== Saccharomyces cerevisiae Vacuolar amino acid transporter 4 (AVT4) [P50944] ==

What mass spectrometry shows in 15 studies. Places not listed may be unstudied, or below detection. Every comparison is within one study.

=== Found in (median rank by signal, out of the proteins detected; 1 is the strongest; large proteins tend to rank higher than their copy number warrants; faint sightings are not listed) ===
- cultured cells: rank 2200 of 3700 (6 studies, 1500 to 2900)

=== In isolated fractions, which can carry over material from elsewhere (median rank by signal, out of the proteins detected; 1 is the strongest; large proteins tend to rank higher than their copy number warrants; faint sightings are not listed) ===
- cultured cells, 6,000 g pellet: rank 1000 of 4000 (1 study)

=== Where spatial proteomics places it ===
- vacuole: yeast cells

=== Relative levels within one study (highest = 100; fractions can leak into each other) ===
- fractions of cultured cells: 6,000 g pellet 100, 3,000 g pellet 50, 1,000 g pellet 41, 12,000 g pellet 27, down to 24,000 g pellet 6

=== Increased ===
- Saccharomyces cerevisiae chemostat cultures at dilution rate 0.2 per hour | nitrogen limitation (C/N 30) vs carbon limitation | 3.7-fold (n=2)
- Saccharomyces cerevisiae chemostat cultures at dilution rate 0.2 per hour | nitrogen limitation (C/N 50) vs carbon limitation | 3.9-fold (n=2)
- Saccharomyces cerevisiae chemostat cultures at dilution rate 0.2 per hour | nitrogen limitation (C/N 115) vs carbon limitation | 3.5-fold (n=2)
- Saccharomyces cerevisiae cells | 2 h recovery vs YPE growth, wild type | 1.8-fold (n=3)

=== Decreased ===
- whole-cell extract of alpha-factor G1-arrested Saccharomyces cerevisiae cells | Zeocin vs untreated, in arp8 deletion cells | 1.3-fold (n=3)
- mitochondria isolated from Saccharomyces cerevisiae YPH499 cells | 37 °C vs 23 °C in wild type | 1.6-fold (n=4)

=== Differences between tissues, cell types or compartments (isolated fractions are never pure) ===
- Saccharomyces cerevisiae cells expressing Elo3 bait grown in SCD complete medium | Elo3-isolated ER membranes vs whole cell lysate | 33-fold higher (n=3)
- Saccharomyces cerevisiae cells expressing Rtn1 bait grown in SCD complete medium | Rtn1-isolated ER membranes vs whole cell lysate | 23-fold higher (n=3)

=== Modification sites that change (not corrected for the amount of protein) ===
- S100 phosphorylation (P50944): Saccharomyces cerevisiae BY4741 cells | starvation vs exponential growth | 19-fold lower (n=2)
- S101 phosphorylation (P50944): Saccharomyces cerevisiae cells grown in synthetic dextrose complete medium | rapamycin for 1 h vs untreated, in npr1 deletion cells | 1.6-fold higher (n=3)
- S101 phosphorylation (P50944): Saccharomyces cerevisiae cells grown in SD medium | 8 days of starvation vs exponential growth, both untreated | 58-fold lower (n=3)
- S101 phosphorylation (P50944): Saccharomyces cerevisiae BY4741 cells | starvation vs exponential growth | 2.4-fold lower (n=2)
- S103 phosphorylation (P50944): Saccharomyces cerevisiae wild-type cells grown in synthetic dextrose complete medium | nitrogen starvation vs exponential growth, wild type | 2.5-fold lower (n=6)
- S103 phosphorylation (P50944): Saccharomyces cerevisiae BY4741 cells | starvation vs exponential growth | 12-fold lower (n=2)
- S130 phosphorylation (P50944): Saccharomyces cerevisiae cells grown in synthetic dextrose complete medium | rapamycin for 1 h vs untreated, in npr1 deletion cells | 1.6-fold higher (n=3)
- S130 phosphorylation (P50944): Saccharomyces cerevisiae BY4741 cells | starvation vs exponential growth | 2.6-fold lower (n=2)
- S165 phosphorylation (P50944): Saccharomyces cerevisiae BY4741 cells | starvation vs exponential growth | 4.6-fold lower (n=2)
- S181 phosphorylation (P50944): Saccharomyces cerevisiae wild-type cells grown in synthetic dextrose complete medium | nitrogen starvation vs exponential growth, wild type | 2.1-fold lower (n=6)
- S183 phosphorylation (P50944): Saccharomyces cerevisiae cells grown in synthetic dextrose complete medium | rapamycin for 1 h vs untreated, in npr1 deletion cells | 2.4-fold lower (n=3)
- S183 phosphorylation (P50944): Saccharomyces cerevisiae wild-type cells grown in synthetic dextrose complete medium | nitrogen starvation vs exponential growth, wild type | 4.2-fold lower (n=6)
- S23 phosphorylation (P50944): Saccharomyces cerevisiae cells grown in synthetic dextrose complete medium | rapamycin for 1 h vs untreated, in npr1 deletion cells | 7.7-fold lower (n=3)
- S23 phosphorylation (P50944): Saccharomyces cerevisiae wild-type cells grown in synthetic dextrose complete medium | nitrogen starvation vs exponential growth, wild type | 7.4-fold lower (n=6)
- S34 phosphorylation (P50944): Saccharomyces cerevisiae cells grown in synthetic dextrose complete medium | rapamycin for 1 h vs untreated, in npr1 deletion cells | 3.6-fold lower (n=3)
- S34 phosphorylation (P50944): Saccharomyces cerevisiae wild-type cells grown in synthetic dextrose complete medium | nitrogen starvation vs exponential growth, wild type | 3.3-fold lower (n=6)
- S48 phosphorylation (P50944): Saccharomyces cerevisiae cells grown in synthetic dextrose complete medium | rapamycin for 1 h vs untreated, in npr1 deletion cells | 1.9-fold lower (n=3)
- S48 phosphorylation (P50944): Saccharomyces cerevisiae cells grown in SD medium | PKA inhibitor vs untreated, in exponential growth | 1.9-fold lower (n=3)
- S48 phosphorylation (P50944): Saccharomyces cerevisiae cells grown in SD medium | 8 days of starvation vs exponential growth, both untreated | quantified only in exponential untreated (n=3)
- S50 phosphorylation (P50944): Saccharomyces cerevisiae cells grown in SD medium | PKA inhibitor vs untreated, in exponential growth | 4-fold higher (n=3)
- S50 phosphorylation (P50944): Saccharomyces cerevisiae cells grown in SD medium | heat shock vs exponential growth, both untreated | 7.6-fold higher (n=3)
- S50 phosphorylation (P50944): Saccharomyces cerevisiae wild-type cells grown in synthetic dextrose complete medium | nitrogen starvation vs exponential growth, wild type | 1.6-fold higher (n=6)
- S60 phosphorylation (P50944): Saccharomyces cerevisiae cells grown in synthetic dextrose complete medium | rapamycin for 1 h vs untreated, in npr1 deletion cells | 1.9-fold higher (n=3)
- S63 phosphorylation (P50944): Saccharomyces cerevisiae wild-type cells grown in synthetic dextrose complete medium | nitrogen starvation vs exponential growth, wild type | 1.6-fold lower (n=6)
- S70 phosphorylation (P50944): Saccharomyces cerevisiae cells grown in synthetic dextrose complete medium | rapamycin for 1 h vs untreated, in npr1 deletion cells | 1.5-fold lower (n=3)
- S71 phosphorylation (P50944): Saccharomyces cerevisiae BY4741 cells | starvation vs exponential growth | 13-fold lower (n=2)
- S88 phosphorylation (P50944): Saccharomyces cerevisiae wild-type cells grown in synthetic dextrose complete medium | nitrogen starvation vs exponential growth, wild type | 2.6-fold lower (n=6)
- S88 phosphorylation (P50944): Saccharomyces cerevisiae BY4741 cells | starvation vs exponential growth | 11-fold lower (n=2)
- S97 phosphorylation (P50944): Saccharomyces cerevisiae cells grown in SD medium | heat shock vs exponential growth, both untreated | 2.3-fold higher (n=3)
- S97 phosphorylation (P50944): Saccharomyces cerevisiae BY4741 cells | starvation vs exponential growth | quantified only in Exponential (n=2)
- T170 phosphorylation (P50944): Saccharomyces cerevisiae wild-type cells grown in synthetic dextrose complete medium | nitrogen starvation vs exponential growth, wild type | 3.1-fold lower (n=6)
- T3 phosphorylation (P50944): Saccharomyces cerevisiae cells grown in synthetic dextrose complete medium | rapamycin for 1 h vs untreated, in npr1 deletion cells | 2.8-fold lower (n=3)
- T35 phosphorylation (P50944): Saccharomyces cerevisiae cells grown in synthetic dextrose complete medium | rapamycin for 1 h vs untreated, in npr1 deletion cells | 4.1-fold lower (n=3)
- T35 phosphorylation (P50944): Saccharomyces cerevisiae wild-type cells grown in synthetic dextrose complete medium | nitrogen starvation vs exponential growth, wild type | 3.1-fold lower (n=6)
- T35 phosphorylation (P50944): Saccharomyces cerevisiae BY4741 cells | starvation vs exponential growth | quantified only in Exponential (n=2)
- T51 phosphorylation (P50944): Saccharomyces cerevisiae wild-type cells grown in synthetic dextrose complete medium | nitrogen starvation vs exponential growth, wild type | 2-fold higher (n=6)
- T51 phosphorylation (P50944): Saccharomyces cerevisiae BY4741 cells | starvation vs exponential growth | quantified only in Exponential (n=2)
- T53 phosphorylation (P50944): Saccharomyces cerevisiae cells grown in synthetic dextrose complete medium | rapamycin for 1 h vs untreated, in npr1 deletion cells | 6.1-fold higher (n=3)
- T53 phosphorylation (P50944): Saccharomyces cerevisiae wild-type cells grown in synthetic dextrose complete medium | nitrogen starvation vs exponential growth, wild type | 2.1-fold higher (n=6)
- Y47 phosphorylation (P50944): Saccharomyces cerevisiae wild-type cells grown in synthetic dextrose complete medium | nitrogen starvation vs exponential growth, wild type | 2.2-fold lower (n=6)